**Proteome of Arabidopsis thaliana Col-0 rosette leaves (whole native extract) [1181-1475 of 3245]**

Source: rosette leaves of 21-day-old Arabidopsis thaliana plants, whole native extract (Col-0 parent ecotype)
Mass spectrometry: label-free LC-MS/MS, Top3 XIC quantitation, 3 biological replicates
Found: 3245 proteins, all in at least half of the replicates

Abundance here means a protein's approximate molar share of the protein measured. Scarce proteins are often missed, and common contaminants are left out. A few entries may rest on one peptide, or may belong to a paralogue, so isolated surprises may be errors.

| Gene | Description | Amount (ppm) |
| --- | --- | --- |
| IMDH2 | 3-isopropylmalate dehydrogenase 2, chloroplastic | 44 |
| ORRM6 | Organelle RRM domain-containing protein 6, chloroplastic | 44 |
| UGT74C1 | UDP-glycosyltransferase 74C1 | 43 |
| RPL34A | Large ribosomal subunit protein eL34z | 43 |
| OPR1 | 12-oxophytodienoate reductase 1 | 43 |
| At5g55070 | Dihydrolipoyllysine-residue succinyltransferase component of 2-oxoglutarate dehydrogenase complex 1, mitochondrial | 43 |
| PME44 | Probable pectinesterase/pectinesterase inhibitor 44 | 43 |
| AGT2 | Alanine--glyoxylate aminotransferase 2 homolog 1, mitochondrial | 43 |
| PME18 | Pectinesterase/pectinesterase inhibitor 18 | 43 |
| KAS2 | 3-oxoacyl-[acyl-carrier-protein] synthase II, chloroplastic | 43 |
| IAR4 | Pyruvate dehydrogenase E1 component subunit alpha-2, mitochondrial | 43 |
| VHA-F | V-type proton ATPase subunit F | 42 |
| PHB2 | Prohibitin-2, mitochondrial | 42 |
| KAB1 | Probable voltage-gated potassium channel subunit beta | 42 |
| NQR | NADPH:quinone oxidoreductase | 42 |
| GATC | Glutamyl-tRNA(Gln) amidotransferase subunit C, chloroplastic/mitochondrial | 42 |
| VLN3 | Villin-3 | 42 |
| NCL | Sodium/calcium exchanger NCL | 42 |
| FKBP19 | Peptidyl-prolyl cis-trans isomerase FKBP19, chloroplastic | 42 |
| TIF4A-2 | Eukaryotic initiation factor 4A-2 | 42 |
| BFRUCT4 | Acid beta-fructofuranosidase 4, vacuolar | 42 |
| DJ1A | Protein DJ-1 homolog A | 42 |
| RPL17A | Large ribosomal subunit protein uL22z | 42 |
| DRP1E | Phragmoplastin DRP1E | 42 |
| At4g24930 | Thylakoid lumenal 17.9 kDa protein, chloroplastic | 42 |
| At5g13980 | Probable alpha-mannosidase At5g13980 | 42 |
| VHA-B2 | V-type proton ATPase subunit B2 | 42 |
| MSBP2 | Membrane steroid-binding protein 2 | 42 |
| CP31B | RNA-binding protein CP31B, chloroplastic | 42 |
| At2g33220 | NADH dehydrogenase [ubiquinone] 1 alpha subcomplex subunit 13-B | 42 |
| DJ1F | DJ-1 protein homolog F | 42 |
| PVA13 | Vesicle-associated protein 1-3 | 41 |
| MFP2 | Peroxisomal fatty acid beta-oxidation multifunctional protein MFP2 | 41 |
| HOS1 | E3 ubiquitin-protein ligase HOS1 | 41 |
| RAD23D | Ubiquitin receptor RAD23d | 41 |
| PPDK | Pyruvate, phosphate dikinase 1, chloroplastic | 41 |
| At2g25830 | Probable transcriptional regulatory protein At2g25830 | 41 |
| XTH7 | Probable xyloglucan endotransglucosylase/hydrolase protein 7 | 41 |
| MBD10 | Methyl-CpG-binding domain-containing protein 10 | 41 |
| SEC24A | Protein transport protein SEC24 A | 41 |
| At3g12800 | Peroxisomal 2,4-dienoyl-CoA reductase [(3E)-enoyl-CoA-producing] | 41 |
| TOM40-1 | Mitochondrial import receptor subunit TOM40-1 | 41 |
| PEX11D | Peroxisomal membrane protein 11D | 41 |
| GGH2 | Gamma-glutamyl hydrolase 2 | 41 |
| VTC4 | Inositol-phosphate phosphatase | 41 |
| PAP2 | Probable plastid-lipid-associated protein 2, chloroplastic | 41 |
| NSF | Vesicle-fusing ATPase | 41 |
| RPL35AD | Large ribosomal subunit protein eL33x | 40 |
| LACS9 | Long chain acyl-CoA synthetase 9, chloroplastic | 40 |
| APP1 | Aminopeptidase P1 | 40 |
| CCT6A | T-complex protein 1 subunit zeta 1 | 40 |
| RPS15AA | Small ribosomal subunit protein uS8z/uS8w | 40 |
| CAS1 | Cycloartenol synthase | 40 |
| NFD2 | Protein NUCLEAR FUSION DEFECTIVE 2 | 40 |
| GAL1 | Galactokinase | 40 |
| At5g48480 | Uncharacterized protein At5g48480 | 40 |
| MTN1 | 5'-methylthioadenosine nucleosidase | 39 |
| TIC100 | Protein TIC 100 | 39 |
| OXP1 | 5-oxoprolinase 1 | 39 |
| SBE2.2 | 1,4-alpha-glucan-branching enzyme 2-2, chloroplastic/amyloplastic | 39 |
| BRR2A | DExH-box ATP-dependent RNA helicase DExH12 | 39 |
| At3g01520 | Universal stress protein A-like protein | 39 |
| DIT1 | Dicarboxylate transporter 1, chloroplastic | 39 |
| RPN3A | 26S proteasome non-ATPase regulatory subunit 3 homolog A | 39 |
| FC2 | Ferrochelatase-2, chloroplastic | 39 |
| CYTC-1 | Cytochrome c-1 | 39 |
| PATL3 | Patellin-3 | 39 |
| BAG7 | BAG family molecular chaperone regulator 7 | 39 |
| RPN9B | 26S proteasome non-ATPase regulatory subunit 13 homolog B | 39 |
| PNSL2 | Photosynthetic NDH subunit of lumenal location 2, chloroplastic | 39 |
| At3g02760 | Histidine--tRNA ligase, cytoplasmic | 39 |
| DRP1C | Phragmoplastin DRP1C | 39 |
| LHCB4.3 | Chlorophyll a-b binding protein CP29.3, chloroplastic | 39 |
| PAP9 | Probable plastid-lipid-associated protein 9, chloroplastic | 39 |
| FDC1 | Ferredoxin C 1, chloroplastic | 38 |
| ECR | Very-long-chain enoyl-CoA reductase | 38 |
| At3g57050 | Cystathionine beta-lyase, chloroplastic | 38 |
| ATP4 | ATP synthase protein MI25 | 38 |
| DPE1 | 4-alpha-glucanotransferase DPE1, chloroplastic/amyloplastic | 38 |
| CLPP6 | ATP-dependent Clp protease proteolytic subunit 6, chloroplastic | 38 |
| PAF1 | Proteasome subunit alpha type-1-A | 38 |
| PPD3 | PsbP domain-containing protein 3, chloroplastic | 38 |
| RHM2 | Trifunctional UDP-glucose 4,6-dehydratase/UDP-4-keto-6-deoxy-D-glucose 3,5-epimerase/UDP-4-keto-L-rhamnose-reductase RHM2 | 38 |
| CYP84A1 | Cytochrome P450 84A1 | 38 |
| OEP163 | Outer envelope pore protein 16-3, chloroplastic/mitochondrial | 38 |
| CCD4 | Probable carotenoid cleavage dioxygenase 4, chloroplastic | 38 |
| GRXS17 | Monothiol glutaredoxin-S17 | 37 |
| CYP97B3 | Cytochrome P450 97B3, chloroplastic | 37 |
| MMT1 | Methionine S-methyltransferase | 37 |
| LHCA6 | Photosystem I chlorophyll a/b-binding protein 6, chloroplastic | 37 |
| FKBP17-2 | Peptidyl-prolyl cis-trans isomerase FKBP17-2, chloroplastic | 37 |
| RPL7D | Large ribosomal subunit protein uL30w | 37 |
| MORF8 | Multiple organellar RNA editing factor 8, chloroplastic/mitochondrial | 37 |
| IF3-2 | Translation initiation factor IF3-2, chloroplastic | 37 |
| PDIL2-3 | Protein disulfide-isomerase 2-3 | 37 |
| HXK1 | Hexokinase-1 | 36 |
| IPP1 | Isopentenyl-diphosphate Delta-isomerase I, chloroplastic | 36 |
| BOLA4 | Protein BOLA4, chloroplastic/mitochondrial | 36 |
| CSN4 | COP9 signalosome complex subunit 4 | 36 |
| CYP97A3 | Protein LUTEIN DEFICIENT 5, chloroplastic | 36 |
| BPA1 | Binding partner of ACD11 1 | 36 |
| TMN9 | Transmembrane 9 superfamily member 9 | 36 |
| RPL30B | Large ribosomal subunit protein eL30y | 36 |
| AIR12 | Auxin-induced in root cultures protein 12 | 36 |
| PHOS32 | Universal stress protein PHOS32 | 36 |
| PFD5 | Prefoldin subunit 5 | 36 |
| ALB3 | Inner membrane protein ALBINO3, chloroplastic | 36 |
| TIC22 | Protein TIC 22, chloroplastic | 36 |
| CHLG | Chlorophyll synthase, chloroplastic | 36 |
| FER3 | Ferritin-3, chloroplastic | 36 |
| At1g30630 | Coatomer subunit epsilon-1 | 36 |
| CXE12 | Probable carboxylesterase 12 | 36 |
| VEP1 | 3-oxo-Delta(4,5)-steroid 5-beta-reductase | 36 |
| G6PD1 | Glucose-6-phosphate 1-dehydrogenase 1, chloroplastic | 36 |
| PCS1 | Glutathione gamma-glutamylcysteinyltransferase 1 | 36 |
| AER | NADPH-dependent oxidoreductase 2-alkenal reductase | 36 |
| MSBP1 | Membrane steroid-binding protein 1 | 35 |
| RANBP1A | Ran-binding protein 1 homolog a | 35 |
| At1g62020 | Coatomer subunit alpha-1 | 35 |
| AHASS1 | Acetolactate synthase small subunit 1, chloroplastic | 35 |
| GASA14 | Gibberellin-regulated protein 14 | 35 |
| MAP65-1 | 65-kDa microtubule-associated protein 1 | 35 |
| CRT3 | Calreticulin-3 | 35 |
| TATB | Sec-independent protein translocase protein TATB, chloroplastic | 35 |
| BGLU44 | Beta-glucosidase 44 | 35 |
| EGY2 | Probable zinc metalloprotease EGY2, chloroplastic | 35 |
| EIF4B3 | Eukaryotic translation initiation factor 4B3 | 35 |
| CCR1 | Cinnamoyl-CoA reductase 1 | 35 |
| P5CSB | Delta-1-pyrroline-5-carboxylate synthase B | 35 |
| FTSZ2-1 | Cell division protein FtsZ homolog 2-1, chloroplastic | 35 |
| GLN1-2 | Glutamine synthetase cytosolic isozyme 1-2 | 35 |
| ANN4 | Annexin D4 | 35 |
| FER1 | Ferritin-1, chloroplastic | 34 |
| SUS1 | Sucrose synthase 1 | 34 |
| ACX4 | Acyl-coenzyme A oxidase 4, peroxisomal | 34 |
| RPL27AB | Large ribosomal subunit protein uL15y | 34 |
| SKD1 | Protein SUPPRESSOR OF K(+) TRANSPORT GROWTH DEFECT 1 | 34 |
| rpl33 | Large ribosomal subunit protein bL33c | 34 |
| FLN2 | Fructokinase-like 2, chloroplastic | 34 |
| PXM16 | Insulin-degrading enzyme-like 1, peroxisomal | 34 |
| At4g17830 | Acetylornithine deacetylase | 34 |
| SCPL46 | Serine carboxypeptidase-like 46 | 34 |
| ISPD | 2-C-methyl-D-erythritol 4-phosphate cytidylyltransferase, chloroplastic | 34 |
| U2A' | U2 small nuclear ribonucleoprotein A' | 34 |
| ABCB28 | ABC transporter B family member 28 | 34 |
| CAD4 | Cinnamyl alcohol dehydrogenase 4 | 34 |
| ABCF5 | ABC transporter F family member 5 | 34 |
| FKBP18 | Peptidyl-prolyl cis-trans isomerase FKBP18, chloroplastic | 34 |
| SKL1 | Probable inactive shikimate kinase like 1, chloroplastic | 34 |
| ACLB-1 | ATP-citrate synthase beta chain protein 1 | 34 |
| QCR7-1 | Cytochrome b-c1 complex subunit 7-1, mitochondrial | 34 |
| TSA1 | Tryptophan synthase alpha chain, chloroplastic | 34 |
| IPUT1 | Inositol phosphorylceramide glucuronosyltransferase 1 | 34 |
| PTAC5 | Protein disulfide isomerase pTAC5, chloroplastic | 34 |
| RPN2A | 26S proteasome non-ATPase regulatory subunit 1 homolog A | 34 |
| APG | GDSL esterase/lipase APG | 34 |
| OVA4 | Tryptophan--tRNA ligase, chloroplastic/mitochondrial | 34 |
| RPS16A | Small ribosomal subunit protein uS9z | 34 |
| RPL10AC | Large ribosomal subunit protein uL1x | 33 |
| VHA-c4 | V-type proton ATPase subunit c4 | 33 |
| BXL4 | Beta-D-xylosidase 4 | 33 |
| BXL1 | Beta-D-xylosidase 1 | 33 |
| IBI1 | Aspartate--tRNA ligase 2, cytoplasmic | 33 |
| MPC1 | Mitochondrial pyruvate carrier 1 | 33 |
| PPD1 | PsbP domain-containing protein 1, chloroplastic | 33 |
| AOC2 | Allene oxide cyclase 2, chloroplastic | 33 |
| PPA2 | Soluble inorganic pyrophosphatase 2 | 33 |
| ENO1 | Enolase 1, chloroplastic | 33 |
| At1g06650 | 1-aminocyclopropane-1-carboxylate oxidase homolog 3 | 33 |
| VLN4 | Villin-4 | 33 |
| PER42 | Peroxidase 42 | 33 |
| PP2AA1 | Serine/threonine-protein phosphatase 2A 65 kDa regulatory subunit A alpha isoform | 33 |
| At5g38830 | Cysteine--tRNA ligase 2, cytoplasmic | 33 |
| AXS2 | UDP-D-apiose/UDP-D-xylose synthase 2 | 33 |
| ABC1K8 | Protein ACTIVITY OF BC1 COMPLEX KINASE 8, chloroplastic | 33 |
| LYM1 | LysM domain-containing GPI-anchored protein 1 | 33 |
| MORF9 | Multiple organellar RNA editing factor 9, chloroplastic | 32 |
| CGS1 | Cystathionine gamma-synthase 1, chloroplastic | 32 |
| GLUTRBP | Glutamyl-tRNA reductase-binding protein, chloroplastic | 32 |
| VIP1 | Inositol hexakisphosphate and diphosphoinositol-pentakisphosphate kinase VIP1 | 32 |
| PRF2 | Profilin-2 | 32 |
| AIP1-2 | Actin-interacting protein 1-2 | 32 |
| NAP1;1 | Nucleosome assembly protein 1;1 | 32 |
| WLIM1 | LIM domain-containing protein WLIM1 | 32 |
| IQD32 | Protein IQ-DOMAIN 32 | 32 |
| LACS6 | Long chain acyl-CoA synthetase 6, peroxisomal | 32 |
| MIRO1 | Mitochondrial Rho GTPase 1 | 32 |
| PSP | Phosphoserine phosphatase, chloroplastic | 32 |
| BRO1 | Vacuolar-sorting protein BRO1 | 32 |
| FAX3 | Protein FATTY ACID EXPORT 3, chloroplastic | 32 |
| ACA8 | Calcium-transporting ATPase 8, plasma membrane-type | 32 |
| MRSA2 | Peptide methionine sulfoxide reductase A2 | 32 |
| PYRD | Riboflavin biosynthesis protein PYRD, chloroplastic | 32 |
| RHON1 | Rho-N domain-containing protein 1, chloroplastic | 31 |
| At5g66470 | GTPase ERA-like, chloroplastic | 31 |
| At4g13360 | 3-hydroxyisobutyryl-CoA hydrolase-like protein 3, mitochondrial | 31 |
| At4g28780 | GDSL esterase/lipase At4g28780 | 31 |
| UEV1D | Ubiquitin-conjugating enzyme E2 variant 1D | 31 |
| CLMP1 | Protein CLMP1 | 31 |
| LA1 | La protein 1 | 31 |
| HO1 | Heme oxygenase 1, chloroplastic | 31 |
| NDC1 | Alternative NAD(P)H-ubiquinone oxidoreductase C1, chloroplastic/mitochondrial | 31 |
| CYP79F1 | Dihomomethionine N-hydroxylase | 31 |
| PBG1 | Proteasome subunit beta type-4 | 31 |
| At1g47710 | Serpin-ZX | 31 |
| RPL27AC | Large ribosomal subunit protein uL15x | 31 |
| PAE7 | Pectin acetylesterase 7 | 31 |
| RABD2B | Ras-related protein RABD2b | 31 |
| GSDA | Guanosine deaminase | 31 |
| SR34 | Serine/arginine-rich-splicing factor SR34 | 31 |
| TOL1 | TOM1-like protein 1 | 31 |
| rpoC1 | DNA-directed RNA polymerase subunit beta' | 30 |
| GSTF6 | Glutathione S-transferase F6 | 30 |
| PUR5 | Phosphoribosylformylglycinamidine cyclo-ligase, chloroplastic | 30 |
| COPT5 | Copper transporter 5 | 30 |
| CYC1-1 | Cytochrome c1 1, heme protein, mitochondrial | 30 |
| CPFTSY | Cell division protein FtsY homolog, chloroplastic | 30 |
| At3g03920 | Putative H/ACA ribonucleoprotein complex subunit 1-like protein 1 | 30 |
| CYCLASE1 | Cyclase-like protein 1 | 30 |
| At4g13780 | Methionine--tRNA ligase, cytoplasmic | 30 |
| At4g08520 | Coatomer subunit zeta-3 | 30 |
| ISPE | 4-diphosphocytidyl-2-C-methyl-D-erythritol kinase, chloroplastic | 30 |
| BXL7 | Probable beta-D-xylosidase 7 | 30 |
| ABC1K1 | Protein ACTIVITY OF BC1 COMPLEX KINASE 1, chloroplastic | 30 |
| At5g08650 | Translation factor GUF1 homolog, chloroplastic | 30 |
| DCD | Bifunctional D-cysteine desulfhydrase/1-aminocyclopropane-1-carboxylate deaminase, mitochondrial | 30 |
| CHLI2 | Magnesium-chelatase subunit ChlI-2, chloroplastic | 30 |
| At1g43560 | Thioredoxin Y2, chloroplastic | 29 |
| rpoA | DNA-directed RNA polymerase subunit alpha | 29 |
| RGI2 | LRR receptor-like serine/threonine-protein kinase RGI2 | 29 |
| AGP31 | Non-classical arabinogalactan protein 31 | 29 |
| ERDJ2B | DnaJ protein ERDJ2B | 29 |
| GAMMACA3 | Gamma carbonic anhydrase 3, mitochondrial | 29 |
| APG3 | Peptide chain release factor APG3, chloroplastic | 29 |
| RLK902 | Probable inactive receptor kinase RLK902 | 29 |
| KAT5 | 3-ketoacyl-CoA thiolase 5, peroxisomal | 29 |
| CESA3 | Cellulose synthase A catalytic subunit 3 [UDP-forming] | 29 |
| PDIL1-3 | Protein disulfide isomerase-like 1-3 | 29 |
| SHM2 | Serine hydroxymethyltransferase 2, mitochondrial | 29 |
| BGAL8 | Beta-galactosidase 8 | 29 |
| SSU2 | 3-isopropylmalate dehydratase small subunit 2 | 29 |
| ABCF4 | ABC transporter F family member 4 | 29 |
| RH26 | DEAD-box ATP-dependent RNA helicase 26 | 29 |
| GLCAK1 | Glucuronokinase 1 | 28 |
| IMPA1 | Importin subunit alpha-1 | 28 |
| SBT1.8 | Subtilisin-like protease SBT1.8 | 28 |
| MSI4 | WD-40 repeat-containing protein MSI4 | 28 |
| COX5B-1 | Cytochrome c oxidase subunit 5b-1, mitochondrial | 28 |
| At2g17695 | UPF0548 protein At2g17695 | 28 |
| PP2AA2 | Serine/threonine-protein phosphatase 2A 65 kDa regulatory subunit A beta isoform | 28 |
| At1g78820 | EP1-like glycoprotein 1 | 28 |
| SOT17 | Cytosolic sulfotransferase 17 | 28 |
| At2g17340 | Damage-control phosphatase At2g17340 | 28 |
| At4g30620 | Nucleoid-associated protein At4g30620, chloroplastic | 28 |
| PLR1 | Pyridoxal reductase, chloroplastic | 28 |
| DRP2B | Dynamin-2B | 28 |
| SLY1 | SEC1 family transport protein SLY1 | 28 |
| ALEU | Thiol protease aleurain | 28 |
| GPAT8 | Probable glycerol-3-phosphate acyltransferase 8 | 28 |
| FIP1 | GEM-like protein 1 | 28 |
| SCPL49 | Serine carboxypeptidase-like 49 | 28 |
| At3g59020 | Importin beta-like SAD2 homolog | 28 |
| PAC | Protein PALE CRESS, chloroplastic | 28 |
| RPP3A | Large ribosomal subunit protein P3z | 28 |
| ACX1 | Peroxisomal acyl-coenzyme A oxidase 1 | 27 |
| FLK | Flowering locus K homology domain | 27 |
| PIP2-2 | Aquaporin PIP2-2 | 27 |
| ARGAH2 | Arginase 2, chloroplastic/mitochondrial | 27 |
| HACL | 2-hydroxyacyl-CoA lyase | 27 |
| MENB | 1,4-dihydroxy-2-naphthoyl-CoA synthase, peroxisomal | 27 |
| At5g59870 | Probable histone H2A.7 | 27 |
| CAT1 | Catalase-1 | 27 |
| At3g22845 | Transmembrane emp24 domain-containing protein p24beta3 | 27 |
| At5g39410 | Probable mitochondrial saccharopine dehydrogenase-like oxidoreductase At5g39410 | 27 |
| At5g53850 | Probable bifunctional methylthioribulose-1-phosphate dehydratase/enolase-phosphatase E1 | 27 |
| SMT1 | Cycloartenol-C-24-methyltransferase | 27 |
| HDT3 | Histone deacetylase HDT3 | 27 |
| At1g51650 | ATP synthase subunit epsilon, mitochondrial | 27 |
| PTP1 | Protein-tyrosine-phosphatase PTP1 | 27 |
| UROS | Uroporphyrinogen-III synthase, chloroplastic | 27 |
| SYNC1 | Asparagine--tRNA ligase, cytoplasmic 1 | 27 |
| COX5B-2 | Cytochrome c oxidase subunit 5b-2, mitochondrial | 27 |
| At1g51060 | Probable histone H2A.1 | 27 |
| PLAT2 | PLAT domain-containing protein 2 | 26 |
| BIP2 | Heat shock 70 kDa protein BIP2 | 26 |
| HST | Shikimate O-hydroxycinnamoyltransferase | 26 |
| At5g47030 | ATP synthase subunit delta', mitochondrial | 26 |
| UGT88A1 | UDP-glycosyltransferase 88A1 | 26 |
| ASPG1 | Protein ASPARTIC PROTEASE IN GUARD CELL 1 | 26 |
| At3g26720 | Alpha-mannosidase At3g26720 | 26 |
| LQY1 | Protein disulfide-isomerase LQY1, chloroplastic | 26 |
| CLPP2 | ATP-dependent Clp protease proteolytic subunit 2, mitochondrial | 26 |
| GLDH | L-galactono-1,4-lactone dehydrogenase, mitochondrial | 26 |
| HSK | Homoserine kinase | 26 |
| SAR1B | Small COPII coat GTPase SAR1B | 26 |